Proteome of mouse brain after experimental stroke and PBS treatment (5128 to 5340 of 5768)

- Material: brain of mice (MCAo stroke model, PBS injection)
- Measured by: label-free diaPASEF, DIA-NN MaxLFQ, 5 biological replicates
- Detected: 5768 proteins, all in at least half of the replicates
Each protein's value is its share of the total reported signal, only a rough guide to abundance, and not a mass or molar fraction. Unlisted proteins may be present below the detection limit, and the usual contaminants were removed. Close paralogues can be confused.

| rank | symbol | abundance (ppm) | seen in |
| --- | --- | --- | --- |
| 5128 | Ctps2 | 14 | 5/5 |
| 5129 | Cdkn2aip | 14 | 5/5 |
| 5130 | Fam135b | 14 | 4/5 |
| 5131 | Hmbs | 14 | 5/5 |
| 5132 | Mrpl41 | 14 | 3/5 |
| 5133 | 0610012G03Rik | 14 | 5/5 |
| 5134 | Ldhd | 14 | 4/5 |
| 5135 | Flrt1 | 14 | 5/5 |
| 5136 | Prkag2 | 14 | 5/5 |
| 5137 | Nos3 | 14 | 5/5 |
| 5138 | Hccs | 14 | 5/5 |
| 5139 | Mrpl57 | 14 | 4/5 |
| 5140 | Nwd1 | 14 | 5/5 |
| 5141 | Cert1 | 14 | 5/5 |
| 5142 | Trmt10c | 14 | 4/5 |
| 5143 | Klhl3 | 14 | 5/5 |
| 5144 | Pcsk1 | 14 | 5/5 |
| 5145 | Palmd | 14 | 4/5 |
| 5146 | Adarb1 | 14 | 5/5 |
| 5147 | Lysmd1 | 14 | 5/5 |
| 5148 | Kctd3 | 14 | 5/5 |
| 5149 | Rapgef5 | 14 | 5/5 |
| 5150 | Ramac | 14 | 3/5 |
| 5151 | Stradb | 14 | 5/5 |
| 5152 | Ankrd27 | 14 | 4/5 |
| 5153 | Gpr37 | 14 | 4/5 |
| 5154 | Hbs1l | 14 | 5/5 |
| 5155 | Ints6 | 14 | 4/5 |
| 5156 | Cog3 | 14 | 5/5 |
| 5157 | Eif1ax | 14 | 5/5 |
| 5158 | Nol6 | 14 | 5/5 |
| 5159 | Klhl29 | 14 | 5/5 |
| 5160 | Alkbh7 | 14 | 3/5 |
| 5161 | Susd5 | 13 | 5/5 |
| 5162 | Nacad | 13 | 4/5 |
| 5163 | Mphosph8 | 13 | 5/5 |
| 5164 | Jakmip2 | 13 | 5/5 |
| 5165 | Ppm1k | 13 | 3/5 |
| 5166 | Fuom | 13 | 5/5 |
| 5167 | Stx18 | 13 | 5/5 |
| 5168 | Slc12a7 | 13 | 4/5 |
| 5169 | Dcxr | 13 | 5/5 |
| 5170 | Stard10 | 13 | 4/5 |
| 5171 | Reln | 13 | 4/5 |
| 5172 | Gan | 13 | 3/5 |
| 5173 | Rnf213 | 13 | 5/5 |
| 5174 | Ulk3 | 13 | 5/5 |
| 5175 | Kndc1 | 13 | 5/5 |
| 5176 | Ugdh | 13 | 5/5 |
| 5177 | Cd14 | 13 | 5/5 |
| 5178 | Brd1 | 13 | 4/5 |
| 5179 | Gtf2b | 13 | 4/5 |
| 5180 | Spast | 13 | 5/5 |
| 5181 | Rpl35a | 13 | 3/5 |
| 5182 | Tdrd3 | 13 | 5/5 |
| 5183 | Gramd4 | 13 | 4/5 |
| 5184 | Cdc73 | 13 | 5/5 |
| 5185 | Mrpl23 | 13 | 5/5 |
| 5186 | Dcp1a | 13 | 5/5 |
| 5187 | Nr2f1 | 13 | 5/5 |
| 5188 | Mrpl21 | 13 | 5/5 |
| 5189 | Nipa1 | 13 | 5/5 |
| 5190 | Tor3a | 13 | 3/5 |
| 5191 | Cisd2 | 13 | 4/5 |
| 5192 | Slc25a40 | 13 | 5/5 |
| 5193 | Focad | 13 | 5/5 |
| 5194 | Lrtm2 | 13 | 5/5 |
| 5195 | Mad2l1bp | 13 | 3/5 |
| 5196 | Fen1 | 13 | 5/5 |
| 5197 | Prag1 | 13 | 3/5 |
| 5198 | Fxn | 13 | 5/5 |
| 5199 | Tor1a | 13 | 5/5 |
| 5200 | Fastkd2 | 13 | 4/5 |
| 5201 | Grik2 | 13 | 5/5 |
| 5202 | Aagab | 13 | 5/5 |
| 5203 | Snapin | 13 | 3/5 |
| 5204 | Sh2d3c | 13 | 5/5 |
| 5205 | Gosr1 | 13 | 3/5 |
| 5206 | Arap1 | 13 | 5/5 |
| 5207 | Mtif2 | 13 | 5/5 |
| 5208 | Gid8 | 13 | 5/5 |
| 5209 | Pdia5 | 13 | 3/5 |
| 5210 | Ptpn6 | 13 | 3/5 |
| 5211 | Grin3a | 13 | 5/5 |
| 5212 | Rasa2 | 13 | 5/5 |
| 5213 | Cth | 13 | 4/5 |
| 5214 | Zmynd11 | 13 | 5/5 |
| 5215 | Stx5 | 13 | 4/5 |
| 5216 | Stk4 | 13 | 5/5 |
| 5217 | Pcdhga12 | 13 | 5/5 |
| 5218 | Usp25 | 13 | 5/5 |
| 5219 | Tmem200a | 13 | 3/5 |
| 5220 | Serhl | 13 | 5/5 |
| 5221 | Bloc1s4 | 13 | 4/5 |
| 5222 | Serac1 | 13 | 5/5 |
| 5223 | Mapk11 | 13 | 5/5 |
| 5224 | Stx8 | 13 | 5/5 |
| 5225 | Wdr20 | 13 | 5/5 |
| 5226 | Ankrd13a | 13 | 5/5 |
| 5227 | Vwf | 13 | 5/5 |
| 5228 | Nolc1 | 13 | 4/5 |
| 5229 | Srp14 | 13 | 5/5 |
| 5230 | Mblac1 | 13 | 5/5 |
| 5231 | Nudt18 | 13 | 5/5 |
| 5232 | Arpc1b | 13 | 5/5 |
| 5233 | Luc7l | 13 | 5/5 |
| 5234 | Rab33b | 13 | 4/5 |
| 5235 | Cdc42ep4 | 13 | 5/5 |
| 5236 | Fam177a1 | 12 | 5/5 |
| 5237 | Nrbf2 | 12 | 3/5 |
| 5238 | Os9 | 12 | 5/5 |
| 5239 | Zbtb20 | 12 | 5/5 |
| 5240 | Mtres1 | 12 | 3/5 |
| 5241 | Slc38a1 | 12 | 4/5 |
| 5242 | Spns1 | 12 | 5/5 |
| 5243 | Slc25a14 | 12 | 4/5 |
| 5244 | Rnf11 | 12 | 5/5 |
| 5245 | Agt | 12 | 5/5 |
| 5246 | Mroh1 | 12 | 5/5 |
| 5247 | Gpam | 12 | 4/5 |
| 5248 | Trmt6 | 12 | 5/5 |
| 5249 | Xdh | 12 | 4/5 |
| 5250 | Afg1l | 12 | 3/5 |
| 5251 | Paqr4 | 12 | 4/5 |
| 5252 | Nup43 | 12 | 5/5 |
| 5253 | Ubqln4 | 12 | 5/5 |
| 5254 | Lrch2 | 12 | 5/5 |
| 5255 | Dhx8 | 12 | 5/5 |
| 5256 | Q9CYI0 | 12 | 4/5 |
| 5257 | Coil | 12 | 5/5 |
| 5258 | Mrpl51 | 12 | 3/5 |
| 5259 | Timm8a1 | 12 | 5/5 |
| 5260 | Ptgds | 12 | 4/5 |
| 5261 | Celf1 | 12 | 5/5 |
| 5262 | Dcx | 12 | 4/5 |
| 5263 | Mon1b | 12 | 4/5 |
| 5264 | Coq4 | 12 | 5/5 |
| 5265 | Prg4 | 12 | 3/5 |
| 5266 | Pkp2 | 12 | 3/5 |
| 5267 | Pak6 | 12 | 4/5 |
| 5268 | Galnt2 | 12 | 4/5 |
| 5269 | Sqor | 12 | 5/5 |
| 5270 | Dock2 | 12 | 5/5 |
| 5271 | Psen1 | 12 | 5/5 |
| 5272 | Uri1 | 12 | 5/5 |
| 5273 | Hpf1 | 12 | 5/5 |
| 5274 | Gigyf2 | 12 | 3/5 |
| 5275 | Pgghg | 12 | 4/5 |
| 5276 | Enpp5 | 12 | 5/5 |
| 5277 | Gusb | 12 | 5/5 |
| 5278 | Cemip2 | 12 | 5/5 |
| 5279 | Btf3 | 12 | 4/5 |
| 5280 | Snrpf | 12 | 4/5 |
| 5281 | Pcmtd1 | 12 | 5/5 |
| 5282 | C2cd5 | 12 | 5/5 |
| 5283 | Zyx | 12 | 5/5 |
| 5284 | Rasip1 | 12 | 5/5 |
| 5285 | Sec24a | 12 | 5/5 |
| 5286 | Rufy1 | 12 | 5/5 |
| 5287 | Htatsf1 | 12 | 3/5 |
| 5288 | Gpx7 | 12 | 4/5 |
| 5289 | Dbr1 | 12 | 3/5 |
| 5290 | Ppfia1 | 12 | 5/5 |
| 5291 | Nvl | 12 | 5/5 |
| 5292 | Slc39a7 | 12 | 5/5 |
| 5293 | Ptrh1 | 12 | 5/5 |
| 5294 | Myd88 | 12 | 5/5 |
| 5295 | Ptgs1 | 12 | 5/5 |
| 5296 | Pym1 | 12 | 5/5 |
| 5297 | Cmc2 | 12 | 3/5 |
| 5298 | Irak1 | 12 | 4/5 |
| 5299 | Gpr107 | 12 | 3/5 |
| 5300 | Wars2 | 12 | 4/5 |
| 5301 | Brinp3 | 12 | 5/5 |
| 5302 | Tmem106b | 12 | 4/5 |
| 5303 | Trp53rka | 12 | 5/5 |
| 5304 | Rbm45 | 12 | 5/5 |
| 5305 | Marcksl1 | 12 | 5/5 |
| 5306 | Pcdha5 | 12 | 5/5 |
| 5307 | Arl2 | 12 | 4/5 |
| 5308 | Cep97 | 12 | 5/5 |
| 5309 | Anxa4 | 11 | 4/5 |
| 5310 | Lsm6 | 11 | 5/5 |
| 5311 | Gcc2 | 11 | 5/5 |
| 5312 | Rpa2 | 11 | 4/5 |
| 5313 | Heatr1 | 11 | 5/5 |
| 5314 | Stau2 | 11 | 4/5 |
| 5315 | Cdh12 | 11 | 4/5 |
| 5316 | Fer | 11 | 5/5 |
| 5317 | Agps | 11 | 4/5 |
| 5318 | Armh3 | 11 | 5/5 |
| 5319 | Ccp110 | 11 | 5/5 |
| 5320 | Ltf | 11 | 3/5 |
| 5321 | Ptpn2 | 11 | 4/5 |
| 5322 | Slc15a2 | 11 | 5/5 |
| 5323 | Tomm6 | 11 | 5/5 |
| 5324 | Ptk7 | 11 | 5/5 |
| 5325 | Mvk | 11 | 5/5 |
| 5326 | Unc80 | 11 | 5/5 |
| 5327 | Abca7 | 11 | 5/5 |
| 5328 | Enpp1 | 11 | 5/5 |
| 5329 | Rpa1 | 11 | 4/5 |
| 5330 | Rbm15b | 11 | 3/5 |
| 5331 | Rmnd1 | 11 | 5/5 |
| 5332 | Lias | 11 | 4/5 |
| 5333 | Serpinf1 | 11 | 4/5 |
| 5334 | Polr2h | 11 | 5/5 |
| 5335 | Adcyap1r1 | 11 | 5/5 |
| 5336 | Deptor | 11 | 4/5 |
| 5337 | Rtf1 | 11 | 5/5 |
| 5338 | Srp9 | 11 | 5/5 |
| 5339 | Strip2 | 11 | 4/5 |
| 5340 | Trafd1 | 11 | 5/5 |